## eEF2 Eukaryotic translation elongation factor 2, Drosophila melanogaster [P13060]

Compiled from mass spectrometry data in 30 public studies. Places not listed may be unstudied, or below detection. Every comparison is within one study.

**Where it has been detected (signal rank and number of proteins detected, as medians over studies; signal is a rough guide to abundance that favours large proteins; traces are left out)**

* S2R+ cells — rank 2 of 4200 (1 study)
* preblastoderm embryo extract — rank 5 of 2500 (1 study)
* S2 cells — rank 6 of 1400 (1 study)
* S2 cells (Drosophila melanogaster with Cricket paralysis virus) — rank 6 of 750 (2 studies)
* embryo — rank 9 of 1600 (1 study)
* testis — rank 27 of 5700 (1 study)
* midgut — rank 14 of 1400 (3 studies, 6 to 36)
* trachea — rank 10 of 700 (1 study)
* larva — rank 49 of 5100 (2 studies, 35 to 63)
* male accessory gland — rank 27 of 1500 (1 study)
* prepupa — rank 77 of 6900 (1 study)
* flight muscle — rank 56 of 2200 (1 study)
* head — rank 94 of 4600 (4 studies, 20 to 160)
* whole body — rank 75 of 2500 (4 studies, 23 to 150)
* female reproductive tract — rank 96 of 1700 (1 study)

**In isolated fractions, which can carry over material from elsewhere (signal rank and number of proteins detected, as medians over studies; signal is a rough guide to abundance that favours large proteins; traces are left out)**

* ovarian somatic cells, chromatin — rank 5 of 690 (1 study)
* L2-4 cells, soluble nuclear extract — rank 14 of 3800 (1 study)
* L2-4 cells, chromatin — rank 31 of 3400 (1 study)
* L2-4 cells, membranes — rank 64 of 3900 (1 study)
* S2 cells, lipid droplets — rank 70 of 4100 (1 study)
* L2-4 cells, cytoplasm — rank 65 of 3300 (1 study)
* brain, mitochondria — rank 58 of 2000 (1 study)
* Kc167 cells, nucleus — rank 150 of 3600 (1 study)
* L2-4 cells, final pellet — rank 160 of 3300 (1 study)
* embryo, nucleus — rank 180 of 3600 (1 study)
* embryo, nuclear matrix — rank 130 of 1300 (1 study)

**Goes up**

* dissected guts of adult female Drosophila melanogaster | P. entomophila infection (16 h) vs uninfected | 1.6x (n=5)

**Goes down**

* whole third instar Drosophila melanogaster larvae | POLγ exonuclease-deficient mtDNA mutator vs tamas wild-type control | 1.5x (n=4)

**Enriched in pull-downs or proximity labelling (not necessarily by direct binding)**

* NeutrAvidin pull-downs of biotinylated proteins from fat body of Drosophila melanogaster larvae 0 h after wing imaginal disc ablation | cytosolic V5-TurboID vs lacZ without TurboID | 2.7x (n=3)
* anti-Myc immunoprecipitates from Drosophila melanogaster S2 cells | Myc::Ecd wild-type pull-down vs mock | 4.1x (n=4)
* anti-Myc immunoprecipitates from Drosophila melanogaster S2 cells | Myc::Ecd del34 pull-down vs mock | 5.3x (n=4)